# myl9a (Myosin, light chain 9a, regulatory) in Danio rerio

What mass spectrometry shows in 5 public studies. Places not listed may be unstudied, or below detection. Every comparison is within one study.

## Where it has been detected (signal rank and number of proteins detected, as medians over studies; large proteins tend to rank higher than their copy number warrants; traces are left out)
PAC2 cells	no. 210 of 6400 (1 study)
testis	no. 140 of 1100 (1 study)
heart	no. 300 of 1200 (1 study)
liver	no. 380 of 700 (1 study)
atrium	no. 2000 of 5300 (1 study)
ventricle	no. 2000 of 5000 (1 study)
larval trunk	no. 4300 of 6800 (1 study)